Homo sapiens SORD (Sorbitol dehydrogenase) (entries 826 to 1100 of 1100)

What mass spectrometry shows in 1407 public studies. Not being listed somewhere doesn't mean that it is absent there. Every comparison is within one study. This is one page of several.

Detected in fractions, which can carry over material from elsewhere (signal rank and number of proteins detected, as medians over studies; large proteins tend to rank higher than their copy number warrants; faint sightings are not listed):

* endometrial tumor, extracellular vesicles  rank 180 of 900 (1 study)
* bronchial epithelial cells, mucus  rank 380 of 4000 (1 study)
* urine, extracellular vesicles  rank 230 of 1400 (6 studies, 31 to 640)
* HepaRG cells, culture medium  rank 160 of 640 (1 study)
* HT-29 cells, extracellular vesicles  rank 310 of 2300 (1 study)
* C91/PL cells, virions (Homo sapiens with Human T-lymphotropic virus 1)  rank 310 of 2100 (1 study)
* retina, lysis buffer extract  rank 460 of 4400 (1 study)
* LoVo cells, culture medium  rank 320 of 2100 (1 study)
* LoVo cells, extracellular vesicles  rank 310 of 2000 (1 study)
* HCT116 cells, culture medium  rank 350 of 2400 (2 studies, 320 to 380)
* MCF-7 cells, culture medium  rank 170 of 580 (1 study)
* IMR-90 cells, insoluble fraction  rank 620 of 7300 (1 study)
* BLaER1 cells, chromatin  rank 510 of 4800 (1 study)
* SW480 cells, extracellular vesicles  rank 350 of 2000 (1 study)
* NBL-S cells, plasma membrane  rank 550 of 4800 (1 study)
* NCI-H2081 cells, culture medium  rank 300 of 1400 (1 study)
* SW480 cells, culture medium  rank 490 of 3700 (2 studies, 400 to 590)
* pancreatic cancer cells, culture medium  rank 300 of 1300 (1 study)
* Caco-2 cells, culture medium  rank 380 of 2100 (2 studies, 340 to 410)
* Ewing sarcoma xenograft tumors, plasma membrane (Homo sapiens with Mus musculus)  rank 360 of 1800 (1 study)
* hippocampus, RIPA buffer extract  rank 540 of 4200 (1 study)
* Brodmann area 39 cortex, sarkosyl-insoluble fraction  rank 300 of 1200 (1 study)
* MCF-7 cells, extracellular vesicles  rank 420 of 2300 (2 studies, 390 to 440)
* KE-37 cells, centrosomes  rank 480 of 3000 (1 study)
* 1411H cells, culture medium  rank 280 of 990 (1 study)
* pancreatic ductal adenocarcinoma cells, secretome  rank 490 of 3100 (1 study)
* HCT116 cells, cytoplasm  rank 480 of 3000 (2 studies, 480 to 490)
* HCT116 cells, extracellular vesicles  rank 380 of 1800 (1 study)
* lung cancer cell lines, culture medium  rank 580 of 4100 (1 study)
* amniotic fluid, extracellular vesicles  rank 580 of 4100 (2 studies, 540 to 630)
* pancreatic cancer stem cells, culture medium  rank 350 of 1400 (1 study)
* H522 cells, culture medium  rank 330 of 1300 (1 study)
* apoptotic bodies, extracellular vesicles  rank 450 of 2200 (1 study)
* THP-1 cells, culture medium  rank 420 of 2000 (1 study)
* HPDE cells, culture medium  rank 430 of 2000 (1 study)
* pancreatic cancer cell lines, culture medium  rank 630 of 4100 (1 study)
* RKO cells, culture medium  rank 460 of 2200 (1 study)
* colorectal cancer cell lines, culture medium  rank 650 of 4100 (1 study)
* MEG-01 cells, secretome  rank 500 of 2300 (1 study)
* HNSCC cell lines, culture medium  rank 570 of 3000 (1 study)
* cancer-associated fibroblasts, culture medium  rank 660 of 4100 (1 study)
* fibroblasts, cytosol  rank 810 of 6100 (1 study)
* umbilical vein endothelial cells, mitochondria (Homo sapiens with Acinetobacter baumannii)  rank 530 of 2600 (1 study)
* fibroblasts, cytosol (Homo sapiens with Murine respirovirus)  rank 820 of 5900 (1 study)
* glomerulus, cellular fraction  rank 510 of 2300 (1 study)
* HEK293F cells, cytoplasm  rank 830 of 5700 (1 study)
* MDA-MB-231 cells, culture medium  rank 540 of 2300 (4 studies, 180 to 730)
* MDA-MB-231 cells, cytosol  rank 750 of 4200 (1 study)
* MDA-MB-231 cells, sheddome supernatant  rank 530 of 2100 (1 study)
* induced pluripotent stem cells, culture medium  rank 470 of 1600 (1 study)
* IMR-90 cells, soluble fraction  rank 990 of 7100 (1 study)
* NGP cells, plasma membrane  rank 920 of 5500 (1 study)
* BxPC-3 cells, culture medium  rank 640 of 2600 (1 study)
* T128 cells, cell surface  rank 670 of 2800 (1 study)
* HCT116 cells, membranes  rank 790 of 3800 (1 study)
* neuroblastoma xenograft, plasma membrane  rank 880 of 4400 (1 study)
* KG-1a cells, SMA-resistant membranes  rank 690 of 2700 (1 study)
* MIA PaCa-2 cells, culture medium  rank 700 of 2600 (2 studies, 690 to 710)
* retina, RIPA buffer extract  rank 950 of 4600 (1 study)
* HBEC34-KT cells, culture medium  rank 1000 of 5000 (1 study)
* HCT116 cells, mitochondria  rank 760 of 2700 (1 study)
* U2OS cells, nucleus  rank 830 of 3100 (1 study)
* HEK293F cells, cytosol  rank 810 of 2900 (1 study)
* brain white matter, myelin  rank 1000 of 4600 (1 study)
* white matter, extracellular vesicles  rank 910 of 3500 (1 study)
* U2OS cells, mitochondrial membranes  rank 930 of 3600 (1 study)
* kidney organoids, cellular fraction  rank 1000 of 4100 (1 study)
* foreskin fibroblasts, cytoplasm  rank 1200 of 5900 (1 study)
* Jurkat cells, extracellular vesicles  rank 980 of 3600 (1 study)
* IMR-5 cells, plasma membrane  rank 1100 of 4500 (1 study)
* HEK293 cells, soluble fraction  rank 1100 of 4300 (1 study)
* A549 cells, late endosomes (Homo sapiens with Influenza A virus)  rank 1500 of 7200 (1 study)
* HCT116 cells, nucleus  rank 1000 of 3500 (1 study)
* engineered vascular tissue, ECM-enriched extract (guanidine)  rank 1600 of 7800 (1 study)
* engineered vascular tissue, soluble extract  rank 1700 of 8100 (1 study)
* K562 cells, NP-40-soluble fraction  rank 1500 of 5400 (1 study)
* A549 cells, early endosomes (Homo sapiens with Influenza A virus)  rank 1900 of 7400 (1 study)
* iPSC-derived cardiac fibroblast matrix, decellularized extracellular matrix  rank 1700 of 5700 (1 study)
* angular gyrus, sarkosyl-insoluble fraction  rank 2000 of 7500 (1 study)

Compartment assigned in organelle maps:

* cytosol (UniProt gives mitochondrion and cell projection)  U2OS cells, HEK293 cells, iNeurons, HaCaT cells, iPSC-CMs, CFBE41o- cells, A549 cells
* nucleus (UniProt gives mitochondrion and cell projection)  MRC-5 cells, THP-1 cells

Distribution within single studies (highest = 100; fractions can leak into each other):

* bone cancer cell lines 100, autonomic ganglia cancer cell lines 82, stomach cancer cell lines 80, large intestine cancer cell lines 74, down to central nervous system cancer cell lines 29
* HCC1569 cells 100, LCC2 cells 78, SK-BR-3 cells 55, HCC1187 cells 50, down to HCC70 cells 33
* MDA-MB-453 cells 100, HCC2157 cells 57, HCC1599 cells 44, SUM185PE cells 40, down to MDA-MB-468 cells 28
* hepatocytes 100, Kupffer cells 2, hepatic stellate cells 1, liver sinusoidal endothelial cells 1
* HT-29 cells 100, RKO cells 49, induced pluripotent stem cells 45
* MCF7 cells 100, HCC1937 cells 75, T47D cells 59, MDA-MB-415 cells 43, down to BT-20 cells 7
* PLB-985 cells 100, U-937 cells 86, KG-1 cells 74, ME-1 cells 71, down to UT-7 cells 29
* G-361 cells 100, SK-MEL-3 cells 88, A375 cells 84, SK-MEL-1 cells 75, down to RPMI-7951 cells 48
* ALL-PO cells 100, COG-LL-332h cells 76, MHH-CALL-2 cells 76, Jurkat cells 76, down to REH cells 22
* COR-L24 cells 100, KYSE-270 cells 89, SU.86.86 cells 72
* MKN cells 100, NUGC cells 80, HFE cells 24
* Jurkat cells 100, SK-N-AS cells 72, HEK293T cells 48, CAL-33 cells 40
* HCT116 cells 100, U2OS cells 41, HEK293T cells 35, RPE1 cells 23
* HuH-1 cells 100, HepG2 cells 59, Hep3B cells 41, Huh7 cells 21, down to SNU-182 cells 6
* A431 cells 100, Jurkat cells 88, MCF7 cells 63, SK-MEL-2 cells 57, down to K562 cells 32
* H929 cells extracellular vesicles 100, MM.1S cells extracellular vesicles 24
* Panc 10.05 cells 100, HPAC cells 57, MIA PaCa-2 cells 47, SW1990 cells 47, down to PANC-1 cells 34
* LNCaP cells 100, RKO cells 30, HepG2 cells 24, MCF7 cells 18, down to U2OS cells 5
* HuH-1 cells 100, HepG2 cells 59, Hep3B cells 41, PH5CH-LTm cells 25, down to SNU-182 cells 6
* IGROV1 cells 100, NIH:OVCAR-3 cells 87, ES-2 cells 83, A2780 cells 79, down to JHOC-5 cells 33
* gastric tumor tissue 100, gastric tumor tissue immune cells 24, gastric tumor stroma 22
* fractions of neural stem cells: cytosol 100, whole 82, nucleus 20
* K562 cells 100, MOLM-16 cells 55, NOMO-1 cells 28
* MCF10A cells 100, MDA-MB-231 cells 57, BT-549 cells 32
* fractions of MDA-MB-231 cells: motile vesicles 100, large extracellular vesicles 95, blebbisomes 94, small extracellular vesicles 44

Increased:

* PeS-9 (4 µM, 48 h) vs DMSO vehicle, in human 22Rv1 prostate cancer cells: 1.6x (n=3)
* 22Rv1 prostate cancer cells vs benign RWPE-1 cells, both in MEM, in human 22Rv1 prostate cancer cells vs human RWPE-1 benign prostate epithelial cells: 2.4x (n=3)
* TGS1 knockdown vs control shRNA, in human acute myeloid leukaemia cells: 1.5x (n=3)
* c9+FTLD-TDP vs healthy control, in brain tissue from human donors: 1.8x (n=10)
* 20 µM E2 vs untreated, in human BT474 breast cancer cells: 1.7x (n=4)
* SARS-CoV-2 infection (24 h) vs mock, in human Calu-3 cells: 1.7x (n=3)
* day 43 vs day 0 of differentiation, in human cerebral organoids derived from stem cells: 1.3x (n=4)
* day 70 vs day 0 of differentiation, in human cerebral organoids derived from stem cells: 1.6x (n=4)
* day 120 vs day 0 of differentiation, in human cerebral organoids derived from stem cells: 2x (n=4)
* colorectal cancer tumor vs adjacent normal tissue, in colon tissue from colorectal cancer patients: 1.5x (n=45)
* 90 days of differentiation vs undifferentiated stem cells, in human neocortex-derived neuroepithelial stem cell cultures: 1.8x (n=3)
* neoplastic parenchyma vs histologically healthy acinar parenchyma, in microdissected parenchymal regions of pancreas from pancreatic ductal adenocarcinoma patients: 2.5x (n=9)
* cerebral amyloid angiopathy vs non-demented controls (Braak 0-3), in frontal cortex tissue homogenates from human donors: 1.6x (n=5)
* HNF4A DNA-binding domain deletion vs wild type, at day 9, in hepatic progenitor cells (day 9 of differentiation) derived from human embryonic stem cells: 1.9x (n=4)
* iPSC 201B7 vs parental dermal fibroblasts, in human induced pluripotent stem cells 201B7 vs human dermal fibroblasts HDF1388 in culture: 1.6x (n=3)
* day 60 vs day 5 of maturation, wild type, in human iPSC-derived cardiomyocytes: 2.7x (n=3)
* day 21 of differentiation vs day 0 iPSCs, in human Ff-I01 iPSCs differentiated into hepatocyte-like cells in 2D culture: 4.6x (n=3)
* basal-out suspension culture vs Matrigel culture, both in differentiation medium for 6 days, in human jejunal enteroids derived from adult stem cells: 1.8x (n=4)
* ATP6V1E1 knockdown vs non-targeting control, in lysosomes isolated by Lyso-IP from human K562 CRISPRi cells (total lysosomal extract): 2.1x (n=3)
* 50 µM forskolin (24 h) vs ethanol solvent control, in human KGN granulosa tumor cells: 2.3x (n=3)
* day 34 vs day 22 of differentiation, in kidney organoids differentiated from human induced pluripotent stem cells: 2x (n=3)
* hepatocellular carcinoma vs intrahepatic cholangiocarcinoma on normal liver, in fresh-frozen tumour tissue from patients with liver or bile duct cancers: 7.5x (n=6)
* liver metastasis vs normal adjacent colon mucosa, in liver tissue of patients with metastatic colorectal cancer vs colon tissue of patients with metastatic colorectal cancer: 2.3x (n=4)
* LNCaP prostate cancer cells vs benign RWPE-1 cells, both in MEM, in human LNCaP prostate cancer cells vs human RWPE-1 benign prostate epithelial cells: 12x (n=3)
* 10 nM R1881 vs ethanol vehicle, in human LNCaP cells grown in charcoal-stripped serum medium: 4.4x (n=3)
* idiopathic pulmonary fibrosis vs non-ILD control, in soluble protein fraction of human lung tissue: 4.3x (n=5)
* fibrotic honeycomb airways vs fibrotic uninvolved airways, in airway cells laser-microdissected from human lung tissue sections: 2x (n=10)
* RMC-7977 (168 h) vs DMSO, in human PANC-1 pancreatic cancer cells: 1.5x (n=3)
* STAU1 knockdown vs control, in human RD embryonal rhabdomyosarcoma cells: 1.7x (n=3)
* erythrocytes vs circulating reticulocytes, in human erythrocytes isolated from peripheral blood vs human circulating reticulocytes isolated from peripheral blood: 1.9x (n=4)
* enlarged cells vs contact-inhibited cells, both in palbociclib for 6 days, in human RPE1 cells arrested in G1 with palbociclib: 1.5x (n=3)
* retinoic acid (7 days) vs vehicle, in human SH-SY5Y neuroblastoma cells: 1.6x (n=3)
* periprosthetic joint infection vs non-infectious arthroplasty failure, in sonicate fluid from arthroplasty components removed at revision surgery from people: 1.6x (n=24)
* semantic dementia vs non-demented controls, in laser-microdissected grey matter of temporal cortex from human post-mortem brain: 2.3x (n=22)
* early-onset Alzheimer's disease vs age-matched cognitively unimpaired younger controls, in post-mortem middle temporal lobe grey matter from human donors: 1.8x (n=11)
* late-onset Alzheimer's disease vs age-matched cognitively unimpaired older controls, in post-mortem middle temporal lobe grey matter from human donors: 1.7x (n=31)
* c-Myc transformed vs immortalized parent line, in human TIG-3 diploid fibroblasts and lines derived from them: 2.3x (n=4)
* reconditioning with whole blood vs decellularized, in tissue-engineered human veins: 2.8x (n=15)

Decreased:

* long-term zinc treatment vs untreated, in human 22Rv1 prostate cancer cells: 1.5x (n=3)
* BRAF-inhibitor-resistant A375R vs parental A375, both DMSO-treated, in BRAF-inhibitor-resistant human A375R melanoma cells selected with PLX4032 vs human A375 melanoma cells: 1.9x (n=4)
* adrenocortical tumour vs normal adrenal tissue, in adrenal gland tissue from children: 1.6x (n=32)
* about 31-33 weeks vs about 20 weeks of gestation, in albumin-depleted amniotic fluid from pregnant women: 1.3x (n=7)
* osteogenic induction for 14 days vs growth medium (day 0), mock control cells, in human ASC/TERT1 adipose-derived mesenchymal stem cells carrying an empty vector: 1.7x (n=3)
* osteogenic induction for 14 days vs growth medium (day 0), control shRNA cells, in human ASC/TERT1 adipose-derived mesenchymal stem cells carrying a control shRNA vector: 1.5x (n=3)
* ARDS vs healthy control, in sorted CD14++CD16- classical blood monocytes of adults: 2.1x (n=4)
* BT-549 triple-negative breast cancer cells vs non-tumorigenic MCF-10A cells, in human BT-549 breast cancer cells vs human MCF-10A breast epithelial cells: 3x (n=9)
* doxycycline-induced EWSR1-FLI1 knockdown vs untreated, in human CHLA-10 Ewing sarcoma cells with doxycycline-inducible EWSR1-FLI1 shRNA: 1.6x (n=3)
* cortical organoids (IDMA medium) vs undifferentiated iPSCs, in 10-week cortical organoids differentiated from human induced pluripotent stem cells vs human induced pluripotent stem cells (UCLiOO017-A-1 line): 2x (n=3)
* cortical organoids (BrainPhys medium) vs undifferentiated iPSCs, in 10-week cortical organoids differentiated from human induced pluripotent stem cells vs human induced pluripotent stem cells (UCLiOO017-A-1 line): 3.2x (n=3)
* FBL knockdown vs scrambled control, 96 h, in cultured human cells: 1.3x (n=3)
* embryoid bodies vs iPSCs, in embryoid bodies differentiated from human hi12 iPSCs vs human hi12 induced pluripotent stem cells: 1.5x (n=3)
* embryoid body differentiation vs undifferentiated stem cells, in embryoid bodies differentiated from human HS980 embryonic stem cells vs human HS980 embryonic stem cells: 1.3x (n=3)
* Barrett's esophagus vs normal esophagus, in esophageal biopsies from humans: 4.1x (n=5)
* eosinophilic esophagitis vs healthy control, in esophageal epithelial biopsies from adults: 1.7x (n=10)
* YRDC knockdown vs control knockdown, both in high threonine medium, in human GSC456 glioblastoma stem cells: 1.4x (n=4)
* NAA35 knockout vs wild type, in human HAP1 cells: 5.5x (n=4)
* NAA38 knockout vs wild type, in human HAP1 cells: quantified only in wild type (n=4)
* chronic heat stress 39 °C for 1 day vs 37 °C, wild type, in human HEK293T cells: 1.6x (n=3)
* chronic heat stress 39 °C for 4 days vs 37 °C, wild type, in human HEK293T cells: 1.6x (n=3)
* chronic heat stress 39 °C for 4 days vs 37 °C, Hsp90α knockout, in human HEK293T cells: 1.9x (n=3)
* chronic heat stress 39 °C for 4 days vs 37 °C, Hsp90β knockout, in human HEK293T cells: 1.6x (n=3)
* TIMMDC1 knockout vs wild type, in human HEK293T cells: 1.8x (n=3)
* day 11 vs day 7 of culture, in human hematopoietic stem cells cultured ex vivo: 1.9x (n=4)
* high-dose deoxynivalenol vs DMSO vehicle, in differentiated human HepaRG hepatocyte-like cells: 2x (n=4)
* MG132 (from 2 h after infection) vs no MG132, in vaccinia virus infection at 12 h, in human HFFF-TERT fibroblasts: 1.4x (n=3)
* Torin2 (24 h) vs DMSO, in human HMC3 microglial cells: 1.6x (n=3)
* ulcer edge vs paired non-involved tissue, in ileal biopsies from patients with Crohn's disease: 1.7x (n=8)
* differentiation time point 10 vs time point 1, in human iPSC-derived NGN2-induced glutamatergic neurons: 4.4x (n=2)
* day 4 vs day 0 of neuronal differentiation, in H9 human embryonic stem cells differentiating into induced neurons by NGN2 induction: 1.4x (n=2)
* day 6 vs day 0 of neuronal differentiation, in H9 human embryonic stem cells differentiating into induced neurons by NGN2 induction: 1.4x (n=2)
* day 8 vs day 0 of neuronal differentiation, in H9 human embryonic stem cells differentiating into induced neurons by NGN2 induction: 1.6x (n=2)
* day 10 vs day 0 of neuronal differentiation, in H9 human embryonic stem cells differentiating into induced neurons by NGN2 induction: 1.6x (n=2)
* day 12 vs day 0 of neuronal differentiation, in H9 human embryonic stem cells differentiating into induced neurons by NGN2 induction: 1.4x (n=2)
* 9 days of differentiation vs undifferentiated iPSCs, in human iPSC-derived NGN2-induced glial-free excitatory neurons (igNeurons) differentiated from iPSCs: 2.1x (n=3)
* day 40 neurons vs undifferentiated iPSCs, in human iPSC-derived NGN2-induced glial-free excitatory neurons (igNeurons) differentiated from iPSCs: 2.9x (n=3)
* day 14 of neuronal induction vs undifferentiated iPSCs, in human iPSC-derived cells carrying doxycycline-inducible NGN2, cultured feeder-free: 2x (n=3)
* iPSC-derived endothelial cells (day 21) vs undifferentiated iPSCs, in human iPSC-derived endothelial cells vs human induced pluripotent stem cells: 2.1x (n=3)
* day 17 of differentiation vs day 0, in human induced pluripotent stem cells differentiated into keratinocytes in culture: 1.5x (n=5)
* day 7 of neuronal differentiation vs undifferentiated iPSCs, in human KOLF2.1J iPSCs differentiated into neurons in culture: 1.8x (n=5)
* day 10 of neuronal differentiation vs undifferentiated iPSCs, in human KOLF2.1J iPSCs differentiated into neurons in culture: 1.6x (n=5)
* day 14 of neuronal differentiation vs undifferentiated iPSCs, in human KOLF2.1J iPSCs differentiated into neurons in culture: 1.7x (n=5)
* day 21 of neuronal differentiation vs undifferentiated iPSCs, in human KOLF2.1J iPSCs differentiated into neurons in culture: 1.7x (n=5)
* day 28 of neuronal differentiation vs undifferentiated iPSCs, in human KOLF2.1J iPSCs differentiated into neurons in culture: 1.7x (n=5)
* day 4 of differentiation vs day 0 iPSCs, in human Ff-I01 iPSCs differentiated into hepatocyte-like cells in 2D culture: 1.4x (n=2)
* day 7 of differentiation vs day 0 iPSCs, in human Ff-I01 iPSCs differentiated into hepatocyte-like cells in 2D culture: 4.1x (n=3)
* day 9 of differentiation vs day 0 iPSCs, in human Ff-I01 iPSCs differentiated into hepatocyte-like cells in 2D culture: 3.6x (n=3)
* day 11 of differentiation vs day 0 iPSCs, in human Ff-I01 iPSCs differentiated into hepatocyte-like cells in 2D culture: 4.5x (n=3)
* day 13 of differentiation vs day 0 iPSCs, in human Ff-I01 iPSCs differentiated into hepatocyte-like cells in 2D culture: 3.4x (n=3)
* erdafitinib-resistant vs parental, in human JMSU1 bladder cancer cells: 1.5x (n=3)
* chronic BRAF-inhibitor resistant vs parental, both DMSO-treated, in human K029A melanoma cells: 2.4x (n=3)
* chromophobe renal cell carcinoma tumour vs adjacent healthy kidney tissue, in adjacent non-tumour kidney tissue from patients with chromophobe renal cell carcinoma: 6.4x (n=10)
* T-cell-mediated rejection vs stable graft function control, in formalin-fixed paraffin-embedded kidney transplant biopsies from patients: 2.8x (n=5, technical repeats)
* differentiation day 4 (96 h) vs proliferating myoblasts (day -1), in immortalized human KM155C25 skeletal muscle satellite cells: 1.3x (n=3)
* hepatocellular carcinoma tumor vs adjacent non-tumor tissue, in liver tissue from patients with hepatocellular carcinoma: 3.6x (n=124)
* lymphocyte-rich hepatocellular carcinoma vs adjacent normal tissue, in formalin-fixed paraffin-embedded liver tissue from patients with hepatocellular carcinoma: 2.6x (n=13)
* hepatocellular carcinoma tumor vs adjacent non-tumorous liver, in immune cell-depleted cell pellets (tumor, hepatocyte and stromal cells) from liver tissue of patients with hepatocellular carcinoma: 2.9x (n=29)
* severe alcohol-related hepatitis vs healthy liver, in RIPA-soluble protein fraction of human liver tissue: 8.8x (n=11)
* alcohol-related cirrhosis vs healthy liver, in RIPA-soluble protein fraction of human liver tissue: 3.2x (n=11)
* severe alcohol-related hepatitis vs alcohol-related cirrhosis, in RIPA-soluble protein fraction of human liver tissue: 2.7x (n=12)
* severe alcohol-related hepatitis vs healthy liver, in RIPA-insoluble protein fraction of human liver tissue: 8.5x (n=11)
* severe alcohol-related hepatitis vs alcohol-related cirrhosis, in RIPA-insoluble protein fraction of human liver tissue: 3.1x (n=11)
* apalutamide-resistant vs parental, in human LNCaP prostate cancer cells grown as 3D organoids in matrix: 1.7x (n=4)
* day 15 of differentiation vs day 0, wild type, in human LUHMES cells differentiated towards neurons in culture: 1.9x (n=3)
* TGF-β1 (10 days) vs untreated, in human MCF10A cells: 1.6x (n=2)
* MDA-MB-231 triple-negative breast cancer cells vs non-tumorigenic MCF-10A cells, in human MDA-MB-231 breast cancer cells vs human MCF-10A breast epithelial cells: 1.7x (n=9)
* doxycycline-induced EWSR1-FLI1 knockdown vs untreated, in human MHH-ES-1 Ewing sarcoma cells with doxycycline-inducible EWSR1-FLI1 shRNA: 1.6x (n=3)
* PMA (96 h) vs untreated, in human MO3.13 oligodendroglial cell line: 1.8x (n=3)
* M1 polarization (LPS + IFN-gamma) vs M2 polarization (IL-4 + IL-13), in in vitro polarized macrophages derived from blood monocytes of healthy donors: 2x (n=3)
* day 59 duct-like organoids vs day 13 pancreatic progenitors, in pancreatic cells differentiated in vitro from human embryonic stem cell line HUES8: 2.7x (n=3)
* doxycycline-induced EWSR1-FLI1 knockdown vs untreated, in human RD-ES Ewing sarcoma cells with doxycycline-inducible EWSR1-FLI1 shRNA: 1.7x (n=3)
* blood frozen at -80 °C for 21 days vs fresh, extruded vesicles, in erythrocyte membrane vesicles extruded from ghosts of human donor erythrocytes: 5x (n=3)
* day 18 vs day 0 of neuronal induction, 3D culture, in human ReNcell neural stem cells differentiated into neurons: 1.5x (n=2)
* 10 µM TBBPA vs DMSO (8 days), in in vitro differentiated human SGBS adipocytes: 1.7x (n=4)
* 10 µM TCBPA vs DMSO (8 days), in in vitro differentiated human SGBS adipocytes: 1.8x (n=4)
* FB23-2 (8 µM, 24 h) vs DMSO, in patient-derived SU-DIPGXIII diffuse midline glioma cells: 2.2x (n=3)
* oxaliplatin vs untreated, both with scramble siRNA, in human SW620 colorectal cancer cells: 2.2x (n=3)
* oxaliplatin vs untreated, both with OGT knockdown, in human SW620 colorectal cancer cells: 1.8x (n=3)

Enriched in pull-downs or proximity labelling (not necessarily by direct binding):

* anti-Protrudin immunoprecipitation vs no-antibody control, in immunoprecipitates from DSP-crosslinked human HCT116 cells: 2.3x (n=3)
* HUWE1 pull-down vs IgG control, parental cells, in immunoprecipitates from parental human HCT116 cells: quantified only in Parental HUWE1 IP (n=3)
* 10 µM P4:30 probe vs DMSO without probe, in streptavidin pull-downs of probe-labeled proteins from HEK293 cell lysate: 4.2x (n=4, technical repeats)
* alkyne probe ABP816 pull-down vs DMSO, in streptavidin pull-downs of probe-labelled HEK293 cell lysate: 5x (n=3)
* Ap3A photoaffinity probe with UV vs beads only, in streptavidin pull-downs from human HEK293T cell lysate: quantified only in Ap3A probe (n=3)
* Ap3A photoaffinity probe vs control compound con-1, in streptavidin pull-downs from human HEK293T cell lysate: quantified only in Ap3A probe (n=3)
* Ap3A photoaffinity probe with UV vs without UV, in streptavidin pull-downs from human HEK293T cell lysate: quantified only in Ap3A probe (n=3)
* NUDT5-3xFlag pull-down vs untagged control pull-down, in anti-FLAG pull-downs from human HEK293T cells: 2.1x (n=3, technical repeats)
* ERα BAR vs no-primary-antibody control, in BAR pull-downs from human MCF7 cells: 2.9x (n=3)
* XO44 probe vs DMSO without probe, in streptavidin pull-downs from human MV4-11 cells: quantified only in MV4-11 XO44 (n=2)
* 1 µM XO44 probe vs no probe (DMSO only), in XO44 probe pull-downs from human MV4-11 cells: 3.5x (n=2)

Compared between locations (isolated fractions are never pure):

* density fraction 4 (endo-lysosomal-enriched EVs) vs fraction 1 (plasma membrane-enriched EVs), in extracellular vesicles isolated by density gradient from postmortem brain tissue of individuals with Alzheimer's disease: 2.2x lower (n=8)
* density fraction 7 (mitochondria-enriched EVs) vs fraction 4 (endo-lysosomal-enriched EVs), in extracellular vesicles isolated by density gradient from postmortem brain tissue of individuals with Alzheimer's disease: 1.8x lower (n=8)
* density fraction 8 vs fraction 1, in extracellular vesicles isolated by density gradient from postmortem brain tissue of individuals with Alzheimer's disease: 3.8x lower (n=5)
* cancer-associated fibroblasts vs cancer cell lines, in Homo sapiens: 2.4x lower (n=3)
* nucleus vs cytosol, resting cells, in Homo sapiens CD4+ T cells: 3x lower (n=3)
* membrane/organelle fraction vs cytosol, resting cells, in Homo sapiens CD4+ T cells: 2.9x lower (n=3)
* CD8+ T cells vs B cells, in Homo sapiens: 3.5x lower (n=4)
* isolated cerebral vessels vs bulk cortical tissue, in cortical brain tissue of healthy adult humans: 9.9x lower (n=4)
* nucleus vs cytoplasm in mock-infected cells, in Homo sapiens cultured cells: 8.9x lower (n=4)
* exomeres vs extracellular vesicle pellet, 2D culture, in conditioned medium of human DiFi colorectal cancer cells: 2.6x higher (n=3)
* supermeres vs extracellular vesicle pellet, 3D culture, in conditioned medium of human DiFi colorectal cancer cells: 2.9x lower (n=3)
* embryonic stem cells vs foreskin fibroblasts, in Homo sapiens: 2x higher (n=3)
* fibroblasts vs iPSCs, in Homo sapiens: 1.6x lower (n=3)
* foreskin fibroblasts vs H9 embryonic stem cells, in Homo sapiens: 1.6x lower (n=3)
* foreskin fibroblasts vs HS980 embryonic stem cells, in Homo sapiens: 1.4x lower (n=3)
* tumor cell regions vs cancer-associated fibroblast regions, in Homo sapiens: 4.5x higher (n=3)
* HCT116 vs HCT15 cells, both with BSA vehicle, in Homo sapiens: 2.6x higher (n=6)
* nuclear fraction vs cytoplasmic fraction, in Homo sapiens HEK293F cells: 4.6x lower (n=4)
* hepatic stellate cells vs hepatocytes, in Homo sapiens: 410x lower (n=3)
* HepG2 cells vs PH5CH hepatocytes, in Homo sapiens: 3.6x higher (n=3)
* HLE cells vs PH5CH hepatocytes, in Homo sapiens: 1.7x lower (n=3)
* HT-29 cells vs iPSCs, in Homo sapiens: 2.2x higher (n=3)
* HUVECs vs iPSCs, in Homo sapiens: 2.3x lower (n=3)
* KURAMOCHI vs NIHOVCAR3 cells, in Homo sapiens: 1.9x lower (n=6)
* KURAMOCHI vs CAOV3 cells, in Homo sapiens: 1.5x lower (n=6)
* liver sinusoidal endothelial cells vs hepatocytes, in Homo sapiens: 420x lower (n=3)
* MCF-7 vs HEK293 cells, in Homo sapiens: 2.1x higher (n=3)
* MoVes vs small EVs, in extracellular vesicles from human MDA-MB-231 breast cancer cells: 2.3x higher (n=3)
* monocytes vs CD8+ T cells, in Homo sapiens: 4.4x higher (n=4)
* nucleus vs whole cell input, in human neural stem cells: 3.1x lower (n=4)
* nucleus vs cytosol, in human neural stem cells: 4.3x lower (n=4)
* stroma vs tumor epithelium, in Homo sapiens: 3.4x lower (n=15)
* PC3 vs 22RV1 cells, both vehicle controls in full medium, in Homo sapiens: 3.1x higher (n=2)
* large extracellular vesicles vs cell lysate, in human SW480 colorectal cancer cells: 1.6x higher (n=3)
* small membrane-bound remnants vs cell lysate, in human SW480 colorectal cancer cells: 1.6x higher (n=3)
* white matter vs cortex in control brain, in laser-microdissected formalin-fixed post-mortem human brain tissue: 2.8x higher (n=3)

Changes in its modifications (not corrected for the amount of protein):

* K134 acetylation (Q00796): HDAC3 knockout with catalytically inactive HDAC3 vs wild type, in human HAP1 cells: 1.6x lower (n=3)
* K339 acetylation (Q00796): HDAC3 knockout with catalytically inactive HDAC3 vs wild type, in human HAP1 cells: 1.7x lower (n=3)
* K63 acetylation (Q00796): HDAC3 knockout with catalytically inactive HDAC3 vs wild type, in human HAP1 cells: 2x lower (n=3)
* K87 acetylation (Q00796): HDAC3 knockout with catalytically inactive HDAC3 vs wild type, in human HAP1 cells: 1.8x lower (n=3)
* S211 phosphorylation (Q00796): 10% serum (10 min) vs untreated, in human HepG2 cells: 8.5x lower (n=4)